## Proteins of cell-free bovine vitreous humor [1-291 of 1166]

Vitreous humor is the clear gel that fills the eye between the lens and the retina. It was taken from cattle eyes, checked by staining to be free of cells, and analysed before any ultracentrifugation. It serves as the whole-fluid reference for an extracellular vesicle fraction isolated from the same vitreous.

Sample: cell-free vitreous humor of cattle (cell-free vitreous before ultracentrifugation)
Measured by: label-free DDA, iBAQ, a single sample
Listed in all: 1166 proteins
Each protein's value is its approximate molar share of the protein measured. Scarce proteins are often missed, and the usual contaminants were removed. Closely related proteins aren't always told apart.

ALB (Albumin): 9.9%; PTGDS (Prostaglandin-H2 D-isomerase): 3.6%; CRYAA (Alpha-crystallin A chain): 3.3%; APOA1 (Apolipoprotein A-I): 2.2%; TF (Serotransferrin): 2.1%; UBA52/RPS27A/UBB/… (Ubiquitin-ribosomal protein eL40 fusion protein): 2.1%; CLU (Clusterin): 1.7%; ENO1 (Alpha-enolase): 1.5%; PEBP1 (Phosphatidylethanolamine-binding protein 1): 1.4%; CRYBB2 (Beta-crystallin B2): 1.3%; RBP3 (Retinol-binding protein 3): 1.2%; S100A1 (Protein S100-A1): 1.2%; SERPINA3-1 (Serpin A3-1): 1.1%; ACTG1 (Actin, cytoplasmic 2): 1.1%; DKK3 (DKK3 protein): 1%; GAPDH (Glyceraldehyde-3-phosphate dehydrogenase): 1%; SERPINF1 (Pigment epithelium-derived factor): 1%; G5E604 (Ig-like domain-containing protein): 0.99%; CRYAB (Alpha-crystallin B chain): 0.99%; G3N0V0 (Uncharacterized protein): 0.95%; SOD1 (Superoxide dismutase [Cu-Zn]): 0.91%; ORM1 (Alpha-1-acid glycoprotein): 0.85%.
P81947 (Tubulin alpha-1B chain): 0.79%; CKB (Creatine kinase B-type): 0.77%; UCHL1 (Ubiquitin carboxyl-terminal hydrolase isozyme L1): 0.77%; APLP2 (Uncharacterized protein): 0.74%; IGLL1 (Uncharacterized protein): 0.74%; TUBB4B (Tubulin beta-4B chain): 0.73%; APOE (Apolipoprotein E): 0.71%; C3 (Complement C3): 0.7%; APP (Amyloid beta (A4) protein): 0.69%; TPI1 (Triosephosphate isomerase): 0.68%; RTBDN (Uncharacterized protein): 0.67%; GLUL (Glutamine synthetase): 0.66%; GC (Vitamin D-binding protein): 0.64%; RBP4 (Retinol-binding protein 4): 0.64%; HPX (Hemopexin): 0.62%; AHSG (Alpha-2-HS-glycoprotein): 0.61%; ALDOC (Fructose-bisphosphate aldolase): 0.6%; SFRP2 (Secreted frizzled-related protein 2): 0.6%; LDHB (L-lactate dehydrogenase B chain): 0.59%; GPI (Glucose-6-phosphate isomerase): 0.56%; GSTM3 (Uncharacterized protein): 0.54%; PGK1 (Phosphoglycerate kinase 1): 0.53%.
PGAM1 (Phosphoglycerate mutase 1): 0.52%; ENO2 (ENO2 protein): 0.52%; PPIA (Peptidyl-prolyl cis-trans isomerase A): 0.51%; YWHAZ (14-3-3 protein zeta/delta): 0.5%; C4A (Uncharacterized protein): 0.5%; TKT (Transketolase): 0.48%; CRABP1 (Cellular retinoic acid-binding protein 1): 0.47%; SERPINA1 (Alpha-1-antiproteinase): 0.46%; FBLN1 (ENSEMBL:ENSBTAP00000016046 (Bos taurus) similar to fibulin-1 C isoform 1): 0.44%; CALB2 (Calretinin): 0.42%; FABP5 (Fatty acid-binding protein 5): 0.41%; CLSTN1 (Uncharacterized protein): 0.4%; GOT1 (Aspartate aminotransferase, cytoplasmic): 0.39%; HMGB1 (High mobility group protein B1): 0.38%; GSN (Gelsolin): 0.38%; ALDOA (Fructose-bisphosphate aldolase): 0.37%; S100B (Protein S100-B): 0.37%; DBI (Acyl-CoA-binding protein): 0.36%; PKM2 (Pyruvate kinase): 0.36%; RLBP1 (Retinaldehyde-binding protein 1): 0.36%; B4GAT1 (Beta-1,4-glucuronyltransferase 1): 0.36%; SERPINA3-7 (Serpin A3-7): 0.36%.
DPYSL2 (Dihydropyrimidinase-related protein 2): 0.36%; SAG (S-arrestin): 0.35%; PRDX2 (Peroxiredoxin-2): 0.34%; LDHA (L-lactate dehydrogenase A chain): 0.34%; YWHAE (14-3-3 protein epsilon): 0.34%; MDH1 (Malate dehydrogenase, cytoplasmic): 0.33%; FBLN2 (Uncharacterized protein): 0.33%; B2M (Beta-2-microglobulin): 0.32%; PARK7 (Parkinson disease protein 7 homolog): 0.32%; HSP90AA1 (Heat shock protein HSP 90-alpha): 0.32%; DDAH1 (N(G),N(G)-dimethylarginine dimethylaminohydrolase 1): 0.32%; GSTM1 (Glutathione S-transferase Mu 1): 0.3%; CRYBA1 (Beta-crystallin A3): 0.3%; CFL1 (Cofilin-1): 0.3%; MB (Myoglobin): 0.3%; YWHAG (14-3-3 protein gamma): 0.29%; CFB (Complement factor B): 0.28%; YWHAQ (14-3-3 protein theta): 0.28%; OPTC (Opticin): 0.28%; FAM3C (Protein FAM3C): 0.26%; CRYBA4 (Beta-crystallin A4): 0.26%; MIF (Macrophage migration inhibitory factor): 0.26%.
GDI1 (Rab GDP dissociation inhibitor alpha): 0.25%; F1MZ96 (Ig-like domain-containing protein): 0.24%; YWHAB (14-3-3 protein beta/alpha): 0.24%; HINT1 (Adenosine 5'-monophosphoramidase HINT1): 0.24%; FRZB (Secreted frizzled-related protein 3): 0.23%; PRDX1 (Peroxiredoxin-1): 0.23%; SPP1 (Osteopontin): 0.23%; Q2KIT0 (Protein HP-20 homolog): 0.23%; P50448 (Factor XIIa inhibitor): 0.22%; NME1-2/NME1-1 (Nucleoside diphosphate kinase A 2): 0.22%; SCG3 (Secretogranin-3): 0.2%; PCP4 (Calmodulin regulator protein PCP4): 0.2%; PSAP (Prosaposin): 0.2%; CA2 (Carbonic anhydrase 2): 0.19%; GLO1 (GLO1 protein): 0.19%; A1BG (Alpha-1B-glycoprotein): 0.18%; YWHAH (14-3-3 protein eta): 0.18%; SPARCL1 (SPARC-like 1 (Hevin)): 0.18%; NPC2 (NPC intracellular cholesterol transporter 2): 0.18%; IGFBP6 (Insulin-like growth factor-binding protein 6): 0.18%; CP (Uncharacterized protein): 0.17%; CHL1 (Uncharacterized protein): 0.17%.
TUBB2B (Tubulin beta-2B chain): 0.17%; SERPINA3 (Uncharacterized protein): 0.17%; CHGA (Chromogranin-A): 0.17%; CFI (Uncharacterized protein): 0.16%; CLEC3B (Tetranectin): 0.16%; TUBB3 (Tubulin beta-3 chain): 0.16%; CTSD (Cathepsin D): 0.15%; A2M (Alpha-2-macroglobulin): 0.15%; APLP1 (Uncharacterized protein): 0.15%; DYNLL2/DYNLL1 (Dynein light chain 2, cytoplasmic): 0.15%; Q2KIX7 (Protein HP-25 homolog 1): 0.15%; OLFML3 (Olfactomedin-like protein 3): 0.15%; HSPA8 (Heat shock cognate 71 kDa protein): 0.15%; EFEMP1 (EGF-containing fibulin-like extracellular matrix protein 1): 0.15%; SNCB (Beta-synuclein): 0.15%; CUTA (Protein CutA): 0.14%; TTR (Transthyretin): 0.14%; CRYBB3 (Beta-crystallin B3): 0.14%; SEZ6 (Seizure protein 6 homolog): 0.14%; PRDX6 (Peroxiredoxin-6): 0.14%; ENPP2 (Autotaxin): 0.14%; SCRN1 (Secernin-1): 0.14%.
GSTP1 (Glutathione S-transferase P): 0.13%; G5E513 (Q1RMK2 TREMBL:Q1RMK2 (Bos taurus) IGHM protein): 0.13%; APOH (Beta-2-glycoprotein 1): 0.13%; CPAMD8 (Uncharacterized protein): 0.13%; CALM (Calmodulin): 0.13%; ATP6AP1 (V-type proton ATPase subunit S1): 0.12%; Q2KIU3 (Protein HP-25 homolog 2): 0.12%; CLUL1 (Clusterin-like protein 1): 0.12%; HAPLN3 (Uncharacterized protein): 0.12%; APOA4 (Apolipoprotein A-IV): 0.12%; PDXK (Pyridoxal kinase): 0.12%; IGFBP5 (Insulin-like growth factor-binding protein 5): 0.12%; S100A4 (Protein S100-A4): 0.12%; TRH (TRH protein): 0.12%; ANP32A (Acidic leucine-rich nuclear phosphoprotein 32 family member A): 0.12%; PLG (Plasminogen): 0.11%; SNCG (Gamma-synuclein): 0.11%; PEA15 (Phosphoprotein enriched in astrocytes 15): 0.11%; SCG2 (Secretogranin-2): 0.11%; ABI3BP (ABI family, member 3 (NESH) binding protein): 0.11%; BRN (Brain ribonuclease): 0.11%; TXN (Thioredoxin): 0.11%.
FKBP1A (Peptidyl-prolyl cis-trans isomerase FKBP1A): 0.1%; PROS1 (Vitamin K-dependent protein S): 0.1%; WFIKKN2 (WAP, Kazal, immunoglobulin, Kunitz and NTR domain-containing protein 2): 0.1%; G3N3P6 (Uncharacterized protein): 0.1%; HSPB1 (Heat shock protein beta-1): 0.099%; TIMP1 (Metalloproteinase inhibitor 1): 0.099%; CRYM (Ketimine reductase mu-crystallin): 0.099%; MFAP2 (Microfibrillar-associated protein 2): 0.097%; SH3BGRL3 (SH3 domain-binding glutamic acid-rich-like protein 3): 0.095%; RNASE4 (Ribonuclease 4): 0.094%; FN1 (Fibronectin): 0.094%; PAFAH1B2P68402 (Platelet-activating factor acetylhydrolase IB subunit alpha2): 0.094%; CRYZ (Zeta-crystallin): 0.092%; IGFBP7 (Uncharacterized protein): 0.092%; TPT1 (Translationally-controlled tumor protein): 0.092%; UBE2N (Ubiquitin-conjugating enzyme E2 N): 0.092%; PGM1 (Phosphoglucomutase-1): 0.091%; NEDD8 (Ubiquitin-like protein NEDD8): 0.089%; HRG (Histidine-rich glycoprotein): 0.088%; CFH (Complement factor H): 0.087%; SERPINF2 (Alpha-2-antiplasmin): 0.083%; CA3 (Carbonic anhydrase 3): 0.081%.
PCMT1 (Protein-L-isoaspartate(D-aspartate) O-methyltransferase): 0.081%; CRYGS (Gamma-crystallin S): 0.08%; HP (Haptoglobin): 0.08%; HSP90AB1 (Heat shock protein HSP 90-beta): 0.079%; ATP6AP2 (Renin receptor): 0.078%; SCG5 (Secretogranin V (7B2 protein)): 0.078%; PTGES3 (Prostaglandin E synthase 3): 0.076%; CSTB (Stefin-C): 0.076%; SERPINC1 (Antithrombin-III): 0.075%; ECSOD (Superoxide dismutase): 0.075%; AHCY (Adenosylhomocysteinase): 0.074%; ARHGDIA (Rho GDP-dissociation inhibitor 1): 0.072%; GRP (Gastrin-releasing peptide): 0.071%; CST6 (Cystatin-B): 0.069%; NUCB1 (Nucleobindin-1): 0.069%; EEF1A2 (Elongation factor 1-alpha 2): 0.068%; SPON1 (Spondin-1): 0.067%; AK1 (Adenylate kinase isoenzyme 1): 0.067%; RAN (GTP-binding nuclear protein Ran): 0.066%; ARF3 (ADP-ribosylation factor 3): 0.066%; NCAM1 (Neural cell adhesion molecule 1): 0.066%; HPRT1 (Hypoxanthine-guanine phosphoribosyltransferase): 0.065%.
AKR1B1 (Aldo-keto reductase family 1 member B1): 0.065%; ITIH4 (Inter-alpha-trypsin inhibitor heavy chain H4): 0.064%; PURA (Uncharacterized protein): 0.063%; FSCN1 (Fascin): 0.063%; GUK1 (Guanylate kinase): 0.063%; MTPN (Myotrophin): 0.061%; OGN (Mimecan): 0.061%; PRG4 (Lipid phosphate phosphatase-related protein type 2): 0.06%; CHAD (Chondroadherin): 0.06%; C1S (Complement C1s subcomponent): 0.06%; TIMP2 (Metalloproteinase inhibitor 2): 0.06%; CRMP1 (Uncharacterized protein): 0.059%; HAGH (Hydroxyacylglutathione hydrolase, mitochondrial): 0.058%; NRCAM (Uncharacterized protein): 0.058%; MFAP4 (Microfibril-associated glycoprotein 4): 0.058%; PTGR2 (Prostaglandin reductase 2): 0.058%; ESD (S-formylglutathione hydrolase): 0.058%; FGG (Fibrinogen gamma-B chain): 0.058%; TUBA1D (Tubulin alpha-1D chain): 0.057%; APOA2 (Apolipoprotein A-II): 0.055%; CAP1 (Adenylyl cyclase-associated protein 1): 0.055%; PPA1 (Inorganic pyrophosphatase): 0.055%.
TAGLN3 (Transgelin-3): 0.054%; KNG1 (Q2KJ62 TREMBL:Q2KJ62 (Bos taurus) KNG protein): 0.054%; QSOX1 (Sulfhydryl oxidase): 0.053%; UBE2V2 (Ubiquitin-conjugating enzyme E2 variant 2): 0.053%; LRG1 (Leucine-rich alpha-2-glycoprotein 1): 0.052%; CALB1 (Calbindin): 0.052%; DPP7 (Uncharacterized protein): 0.051%; CRYBA2 (Beta-crystallin A2): 0.051%; SKP1 (S-phase kinase-associated protein 1): 0.05%; CPE (Carboxypeptidase E): 0.05%; TBCA (Tubulin-specific chaperone A): 0.049%; PCBP3 (Poly(RC) binding protein 3): 0.049%; EIF5A (Eukaryotic translation initiation factor 5A-1): 0.048%; DHDH (Trans-1,2-dihydrobenzene-1,2-diol dehydrogenase): 0.048%; VAT1L (Uncharacterized protein): 0.048%; ADH5 (Alcohol dehydrogenase class-3): 0.048%; ACYP1 (Acylphosphatase-1): 0.047%; FABP3 (Fatty acid-binding protein, heart): 0.046%; CKM (Creatine kinase M-type): 0.046%; SPARC (SPARC): 0.046%; RCVRN (Recoverin): 0.046%; AZGP1 (Zinc-alpha-2-glycoprotein): 0.046%.
NTM (Neurotrimin): 0.046%; RBP1 (Retinol-binding protein 1): 0.045%; HMGB2 (High mobility group protein B2): 0.045%; PLTP (Phospholipid transfer protein): 0.045%; STXBP1 (Syntaxin-binding protein 1): 0.045%; ALDH1A1 (Aldehyde dehydrogenase 1A1): 0.044%; CADM2 (Uncharacterized protein): 0.044%; SEMA7A (Uncharacterized protein): 0.043%; F2 (Prothrombin): 0.043%; AKR1A1 (Aldo-keto reductase family 1 member A1): 0.043%; RARRES1 (Retinoic acid receptor responder (Tazarotene induced) 1): 0.043%; PNP (Purine nucleoside phosphorylase): 0.043%; ATOX1 (Copper transport protein ATOX1): 0.043%; CTSA (Lysosomal protective protein): 0.043%; ARSA (Arylsulfatase A): 0.042%; NME2 (Nucleoside diphosphate kinase B): 0.042%; HMGN3 (High mobility group nucleosome-binding domain-containing protein 3): 0.042%; PGD (6-phosphogluconate dehydrogenase, decarboxylating): 0.042%; GNB1 (Guanine nucleotide-binding protein G(I)/G(S)/G(T) subunit beta-1): 0.042%; AMBP (Protein AMBP): 0.041%; CBLN2 (CBLN2 protein): 0.04%; HTRA3 (Uncharacterized protein): 0.04%.
QDPR (Dihydropteridine reductase): 0.04%; PLD3 (5'-3' exonuclease PLD3): 0.04%; G3MXG6 (Ig-like domain-containing protein): 0.039%; TUBA1C/TUBA3 (Tubulin alpha-1C chain): 0.039%; GDI2 (Rab GDP dissociation inhibitor beta): 0.039%; MAPT (Microtubule-associated protein tau): 0.039%; OAF (Uncharacterized protein): 0.038%; GABARAPL1/GABARAP (Gamma-aminobutyric acid receptor-associated protein-like 1): 0.038%; BASP1 (Brain acid soluble protein 1): 0.038%; SET (Uncharacterized protein): 0.038%; RIDA (2-iminobutanoate/2-iminopropanoate deaminase): 0.038%; GNGT1 (Guanine nucleotide-binding protein G(T) subunit gamma-T1): 0.037%; PHGDH (D-3-phosphoglycerate dehydrogenase): 0.037%; NUCKS1 (Nuclear ubiquitous casein and cyclin-dependent kinase substrate 1): 0.036%; PFN1 (Profilin-1): 0.035%; PHPT1 (14 kDa phosphohistidine phosphatase): 0.035%; SEZ6L2 (Seizure 6-like protein 2): 0.035%; EFNA1 (Ephrin-A1): 0.035%; PTPA (Serine/threonine-protein phosphatase 2A activator): 0.035%; SPOCK2 (SPOCK2 protein): 0.035%; WDR1 (WD repeat-containing protein 1): 0.035%; TUBB4A (Tubulin beta-4A chain): 0.035%.
APOD (Apolipoprotein D): 0.035%; ST13 (Heat shock 70kD protein binding protein): 0.034%; NRXN3 (Neurexin-3-beta): 0.034%; TALDO1 (Transaldolase): 0.034%; PTGR1 (Prostaglandin reductase 1): 0.034%.

Plasma-derived proteins such as albumin, transferrin, apolipoprotein A-I and vitamin D-binding protein rank high, alongside secreted proteins made in the eye like prostaglandin D synthase, retinol-binding protein 3 and pigment epithelium-derived factor. Lens crystallins are also prominent, which may partly reflect carry-over from the neighbouring lens during dissection.